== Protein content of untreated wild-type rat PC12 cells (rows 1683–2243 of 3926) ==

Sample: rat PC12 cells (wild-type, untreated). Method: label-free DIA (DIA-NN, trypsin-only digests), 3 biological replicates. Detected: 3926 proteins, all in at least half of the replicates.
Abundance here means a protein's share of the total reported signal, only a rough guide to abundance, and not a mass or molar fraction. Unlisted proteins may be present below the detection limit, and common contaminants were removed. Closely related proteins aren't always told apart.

Matr3: 73 ppm; Urgcp: 73 ppm; Nle1: 72 ppm; Dmxl2: 72 ppm; Rabep2: 72 ppm; Cul4b: 72 ppm; Htatsf1: 72 ppm; Sirt2: 72 ppm; Bloc1s2: 72 ppm; Ctsf: 72 ppm; Kcnab2: 72 ppm; Rabl6: 72 ppm; Rps6ka6: 72 ppm; Ptpn6: 72 ppm; Srp14: 72 ppm; Rrm2: 72 ppm; Nif3l1: 72 ppm; Stxbp1: 72 ppm; Myo18a: 72 ppm; Elp1: 72 ppm; Map6: 72 ppm; Dkk3: 71 ppm; Ppm1f: 71 ppm; Rad23a: 71 ppm; Nhlrc2: 71 ppm; Atp5f1b: 71 ppm.
Nck1: 71 ppm; Arfip2: 71 ppm; Kctd12: 71 ppm; Dennd10: 71 ppm; Fn1: 71 ppm; Dek: 70 ppm; Cand2: 70 ppm; Strn3: 70 ppm; Setd7: 70 ppm; Bsdc1: 70 ppm; Efl1: 70 ppm; Snrnp200: 70 ppm; Trap1: 70 ppm; Mapre2: 70 ppm; Rnf213: 70 ppm; C4a: 70 ppm; Tsen34: 70 ppm; Lysmd2: 70 ppm; Sorbs3: 70 ppm; Ap3b2: 70 ppm; Vps51: 70 ppm; Hgh1: 70 ppm; Commd2: 70 ppm; Prkci: 69 ppm; Synj1: 69 ppm; Phyhipl: 69 ppm.
Tle5: 69 ppm; Acp2: 69 ppm; Mybbp1a: 69 ppm; Fhip2a: 69 ppm; Tbcc: 69 ppm; Xpo7: 69 ppm; Ankib1: 69 ppm; Tpi1l1: 69 ppm; Pacs1: 69 ppm; Fam50a: 69 ppm; Qng1: 69 ppm; Ogfr: 68 ppm; Kdm1a: 68 ppm; Ift25: 68 ppm; Hspa14: 68 ppm; Brk1: 68 ppm; Adprh: 68 ppm; Ppp1r12a: 68 ppm; Trappc2l: 68 ppm; Mif4gd: 68 ppm; Chek2: 68 ppm; Sgsh: 68 ppm; Tbc1d15: 68 ppm; Cmbl: 68 ppm; Tp53rkb: 68 ppm; Tacc2: 68 ppm.
Eftud2: 68 ppm; Trappc1: 68 ppm; Sec16a: 68 ppm; Ndrg2: 68 ppm; Washc2c: 68 ppm; Skic8: 67 ppm; Dis3: 67 ppm; Prcp: 67 ppm; Add1: 67 ppm; Plcb3: 67 ppm; Entrep2: 67 ppm; Wrnip1: 67 ppm; Atp5f1a: 67 ppm; Nup62: 67 ppm; Adss1: 67 ppm; Tjp1: 67 ppm; Pdlim5: 67 ppm; Atn1: 67 ppm; Cyrib: 67 ppm; Coa4: 67 ppm; Krt8: 67 ppm; Lamtor2: 67 ppm; Usp4: 67 ppm; Pofut1: 66 ppm; Mtor: 66 ppm; Exosc4: 66 ppm.
Washc4: 66 ppm; Dctn5: 66 ppm; Lsm2: 66 ppm; Lancl2: 66 ppm; Polr2e: 66 ppm; Hadh: 66 ppm; Psme3ip1: 66 ppm; Fam114a2: 66 ppm; Ubqln4: 66 ppm; Syp: 66 ppm; Dtymk: 66 ppm; Sqstm1: 66 ppm; Renbp: 66 ppm; Frem3: 66 ppm; Ythdf2: 66 ppm; Gnpnat1: 65 ppm; Syap1: 65 ppm; Lonp1: 65 ppm; Eci1: 65 ppm; Mlf2: 65 ppm; Ctdp1: 65 ppm; Ncam1: 65 ppm; Brox: 65 ppm; Basp1: 65 ppm; Polr2a: 65 ppm; Gan: 65 ppm.
Acads: 65 ppm; Csnk2a2: 65 ppm; Parvb: 65 ppm; Arl2: 65 ppm; Man2b2: 65 ppm; Prpsap2: 65 ppm; Unc119b: 65 ppm; Actg1: 65 ppm; Gsta6: 64 ppm; Lrpprc: 64 ppm; Rps15: 64 ppm; Ccdc93: 64 ppm; Hsd17b8: 64 ppm; Gsk3b: 64 ppm; Ralbp1: 64 ppm; Edf1: 64 ppm; Spag7: 64 ppm; Hebp1: 64 ppm; Tsc22d2: 64 ppm; Snx1: 64 ppm; Arhgef7: 64 ppm; Myef2: 64 ppm; Arfgef1: 64 ppm; Ssu72: 64 ppm; Rnaseh2c: 64 ppm; Fam169a: 64 ppm.
Lims1: 64 ppm; Mettl1: 64 ppm; LOC120102351: 64 ppm; Mapkapk2: 63 ppm; Aplp2: 63 ppm; Arhgef40: 63 ppm; Akt1s1: 63 ppm; Naa25: 63 ppm; Rnaseh2a: 63 ppm; Mapk14: 63 ppm; Grwd1: 63 ppm; Ncbp2: 63 ppm; Tom1: 63 ppm; Cd81: 63 ppm; Bkgd: 63 ppm; Cdc16: 63 ppm; Prex1: 63 ppm; Polr2b: 62 ppm; Ppp6r3: 62 ppm; Ubl4a: 62 ppm; Crabp1: 62 ppm; Pih1d1: 62 ppm; Pabir1: 62 ppm; Btaf1: 62 ppm; Nelfe: 62 ppm; Erap1: 62 ppm.
Nup43: 62 ppm; Tnpo2: 62 ppm; Trim25: 62 ppm; Gfpt1: 62 ppm; G3bp2: 62 ppm; Bles03: 62 ppm; Thnsl2: 62 ppm; Smarca4: 62 ppm; Zc2hc1a: 62 ppm; Adm: 62 ppm; Ap1s2: 62 ppm; Rdx: 62 ppm; Eif1ax: 62 ppm; Tiprl: 62 ppm; Clip2: 61 ppm; Pbk: 61 ppm; Fbxo7: 61 ppm; Epm2aip1: 61 ppm; Plcg1: 61 ppm; Map7d2: 61 ppm; Camk2g: 61 ppm; Reep6: 61 ppm; Psmg1: 61 ppm; Khdrbs1: 61 ppm; Arhgef2: 61 ppm; Fam168a: 61 ppm.
Adissp: 61 ppm; Tp53bp1: 61 ppm; Snu13: 61 ppm; Mcfd2: 61 ppm; Ngfr: 61 ppm; Arsa: 61 ppm; Smu1: 61 ppm; Tppp: 60 ppm; Mettl26: 60 ppm; Epn1: 60 ppm; Fcho2: 60 ppm; Glb1: 60 ppm; Ltv1: 60 ppm; Ppp4r3a: 60 ppm; Acaa2: 60 ppm; Syn1: 60 ppm; Gmpr: 60 ppm; Gm2a: 60 ppm; Ube2b: 60 ppm; Bcar1: 60 ppm; Prr14l: 60 ppm; Snrpc: 59 ppm; Lsm12: 59 ppm; Ogdh: 59 ppm; Smn1: 59 ppm; Tyms: 59 ppm.
Eef1akmt1: 59 ppm; Anxa4: 59 ppm; Trappc5: 59 ppm; Grpel1: 59 ppm; Il1rap: 59 ppm; Gprin1: 59 ppm; Oxr1: 59 ppm; Pde3a: 59 ppm; Tln2: 59 ppm; AC110981.1: 59 ppm; Ap3m1: 59 ppm; Suox: 59 ppm; Tmsb4x: 58 ppm; Hpf1: 58 ppm; Zzef1: 58 ppm; Aamdc: 58 ppm; Asmtl: 58 ppm; Brcc3: 58 ppm; Mtmr7: 58 ppm; Nova2: 58 ppm; Sf3b4: 58 ppm; Rnf13: 58 ppm; Rwdd1: 58 ppm; Bag2: 58 ppm; Ttc9c: 58 ppm; Vgf: 57 ppm.
Prtfdc1: 57 ppm; Dbn1: 57 ppm; Sf3a3: 57 ppm; Fadd: 57 ppm; Slc7a6os: 57 ppm; Dnm3: 57 ppm; Cnrip1: 57 ppm; Chuk: 57 ppm; Gtf2i: 57 ppm; Cirbp: 57 ppm; Rufy3: 57 ppm; Gtf2e1: 57 ppm; Dync1i2: 57 ppm; Abitram: 57 ppm; Dennd4c: 57 ppm; Rrbp1: 57 ppm; Pex19: 57 ppm; Ccdc6: 57 ppm; Rwdd4: 57 ppm; Kpna3: 57 ppm; Acp6: 57 ppm; Wdr4: 57 ppm; Hnrnpr: 56 ppm; Cyth3: 56 ppm; Pla2g15: 56 ppm; Pgpep1: 56 ppm.
Vapa: 56 ppm; Snap25: 56 ppm; Phox2a: 56 ppm; Eri3: 56 ppm; Dusp28: 56 ppm; Vamp2: 56 ppm; Rad50: 56 ppm; Scp2: 56 ppm; Phax: 56 ppm; Wdhd1: 56 ppm; Utrn: 56 ppm; Iars2: 56 ppm; Rasal2: 56 ppm; Tom1l2: 56 ppm; Pef1: 56 ppm; Dlst: 56 ppm; Slfn13: 56 ppm; Eny2: 56 ppm; C3h9orf78: 56 ppm; Ate1: 55 ppm; Atxn2: 55 ppm; Gcsh: 55 ppm; Rfc4: 55 ppm; Gbf1: 55 ppm; Hbs1l: 55 ppm; Paxx: 55 ppm.
Strn: 55 ppm; Gga1: 55 ppm; Scpep1: 55 ppm; Usp10: 55 ppm; Pno1: 55 ppm; Dock7: 55 ppm; Galk2: 55 ppm; Gnb1: 55 ppm; Stam: 55 ppm; Dusp3: 55 ppm; Rab3a: 55 ppm; Napg: 55 ppm; Ubr3: 55 ppm; Dnajc10: 55 ppm; Atp6v0d1: 55 ppm; Timm8b: 55 ppm; Ybx2: 55 ppm; Rrm1: 55 ppm; Map1lc3a: 55 ppm; Clint1: 54 ppm; Snx17: 54 ppm; Rock2: 54 ppm; Bccip: 54 ppm; Pkia: 54 ppm; Pin4: 54 ppm; Eef1akmt2: 54 ppm.
Hp1bp3: 54 ppm; Prrc2c: 54 ppm; Ddx21: 54 ppm; Cpz: 54 ppm; Usp19: 54 ppm; Golga3: 54 ppm; Tubb2b: 54 ppm; Gucy1a1: 54 ppm; Pip4k2c: 54 ppm; Idh3B: 54 ppm; Mea1: 54 ppm; Vps53: 53 ppm; Hdac6: 53 ppm; Gys1: 53 ppm; Szt2: 53 ppm; Cnot4: 53 ppm; Calcoco1: 53 ppm; Kifc1: 53 ppm; Drg1: 53 ppm; Arl1: 53 ppm; Ubl5: 53 ppm; Reps1: 53 ppm; Minpp1: 53 ppm; Wdr5: 53 ppm; Serpina3a: 53 ppm; Man2c1: 53 ppm.
Ric8a: 53 ppm; Scamp1: 53 ppm; Krt18: 53 ppm; Trappc12: 53 ppm; Lancl3: 53 ppm; Zng1: 53 ppm; Wdr82: 53 ppm; Lztfl1: 53 ppm; Pold2: 53 ppm; Trip10: 53 ppm; Mtmr9: 52 ppm; Strn4: 52 ppm; Zc3h15: 52 ppm; Nt5c2: 52 ppm; Stam2: 52 ppm; Cbl: 52 ppm; Hpcal1: 52 ppm; Kntc1: 52 ppm; Tjp2: 52 ppm; Snapin: 52 ppm; Rpusd2: 52 ppm; Rbm4b: 52 ppm; Cobll1: 52 ppm; Wdr12: 52 ppm; Srpk2: 52 ppm; Desi1: 52 ppm.
Lnpep: 52 ppm; Psmg4: 52 ppm; Uprt: 51 ppm; Emd: 51 ppm; Vcpip1: 51 ppm; Pml: 51 ppm; Ptk2: 51 ppm; Ilf3: 51 ppm; Picalm: 51 ppm; Gabarapl2: 51 ppm; Prkaa1: 51 ppm; Parp1: 51 ppm; Sbno1: 51 ppm; Skic3: 51 ppm; Gipc1: 51 ppm; Pole3: 51 ppm; Aldh5a1: 51 ppm; Hnrnpa3: 51 ppm; Spg11: 51 ppm; Hmgcl: 51 ppm; Camk1: 51 ppm; Commd9: 51 ppm; Fchsd1: 51 ppm; Mcmbp: 51 ppm; Naa11: 51 ppm; Kbtbd11: 50 ppm.
C1qtnf1: 50 ppm; Elmo3: 50 ppm; Nipsnap1: 50 ppm; Chrac1: 50 ppm; Dctn6: 50 ppm; Ncor1: 50 ppm; Hspb6: 50 ppm; Aftph: 50 ppm; Src: 50 ppm; Szrd1: 50 ppm; Ap3d1: 50 ppm; Acot9: 50 ppm; Zfand2b: 50 ppm; Hsd17b10: 50 ppm; Bckdha: 50 ppm; Paf1: 50 ppm; Exoc2: 50 ppm; Dhx9: 50 ppm; Cog7: 50 ppm; Slc12a2: 50 ppm; Fn3krp: 50 ppm; Cggbp1: 50 ppm; Mtm1: 50 ppm; Spint1: 50 ppm; Map7d1: 50 ppm; C1qbp: 49 ppm.
Prpf31: 49 ppm; Ethe1: 49 ppm; Afdn: 49 ppm; Gpd1l: 49 ppm; Ap1s1: 49 ppm; Nln: 49 ppm; Septin3: 49 ppm; Flywch2: 49 ppm; Ddhd2: 49 ppm; Stat2: 49 ppm; Naa10: 49 ppm; Aamp: 49 ppm; Spart: 49 ppm; Zpr1: 49 ppm; Acbd6: 49 ppm; Exosc9: 49 ppm; Qtrt2: 49 ppm; Tub: 49 ppm; Ddi2: 49 ppm; Ubr1: 49 ppm; Homer2: 48 ppm; Pggt1b: 48 ppm; Fdx2: 48 ppm; Maged1: 48 ppm; Mccc1: 48 ppm; Cfdp1: 48 ppm.
Pmpca: 48 ppm; Ccdc186: 48 ppm; Lgmn: 48 ppm; Ivd: 48 ppm; Ikbkb: 48 ppm; Lima1: 48 ppm; Dnajb11: 48 ppm; Serpinb8: 48 ppm; Aldh18a1: 48 ppm; Pold3: 48 ppm; Dcaf7: 48 ppm; Hibadh: 48 ppm; Hadha: 48 ppm; Hspbp1: 48 ppm; Uap1: 48 ppm; Vdac1: 48 ppm; Vps4a: 48 ppm; Cdc26: 48 ppm; Dtnbp1: 48 ppm; Map2k4: 48 ppm; Uba6: 48 ppm; Camkk2: 48 ppm; Creg1: 48 ppm; Abhd11: 48 ppm; Smarce1: 48 ppm; Arpin: 47 ppm.
Suclg2: 47 ppm; Dgkh: 47 ppm; Ggct: 47 ppm; Rragd: 47 ppm; Mettl13: 47 ppm; Rufy1: 47 ppm; Carmil2: 47 ppm; Cfap36: 47 ppm; Setd3: 47 ppm; Sar1b: 47 ppm; Frrs1: 47 ppm; Trappc11: 47 ppm; Pdcl: 47 ppm; Gpkow: 47 ppm; Bckdhb: 47 ppm; Dag1: 47 ppm; Swap70: 47 ppm; Dnaaf10: 47 ppm; C1h11orf58: 47 ppm; Sec24b: 47 ppm; Arfgap2: 47 ppm; Fhl1: 47 ppm; Usp22: 47 ppm; Anapc1: 46 ppm; Hmgb3: 46 ppm; Yap1: 46 ppm.
Ttc38: 46 ppm; Tnks1bp1: 46 ppm; Chmp2a: 46 ppm; Bcat2: 46 ppm; Parp10: 46 ppm; Txlna: 46 ppm; Exosc1: 46 ppm; Il1rn: 46 ppm; Gsta3: 46 ppm; Lgalsl: 46 ppm; Eif1b: 46 ppm; Cyfip1: 46 ppm; Agfg2: 46 ppm; Rfk: 46 ppm; Npc1: 46 ppm; Erc1: 46 ppm; Tpmt: 46 ppm; Cnpy3: 46 ppm; Htt: 46 ppm; Snx4: 46 ppm; Anxa11: 46 ppm; GLTP: 46 ppm; Selenoo: 46 ppm; Pick1: 46 ppm; Trim32: 46 ppm; Sdcbp: 46 ppm.
Srp68: 46 ppm; Nup205: 46 ppm; Ubr7: 46 ppm; Cab39: 46 ppm; Wdr44: 46 ppm; Epb41l2: 46 ppm; Scamp3: 46 ppm; Ap1s3: 46 ppm; Anxa6: 45 ppm; Rpa3: 45 ppm; Inppl1: 45 ppm; Strip1: 45 ppm; B3gat3: 45 ppm; Akap8: 45 ppm; Saal1: 45 ppm.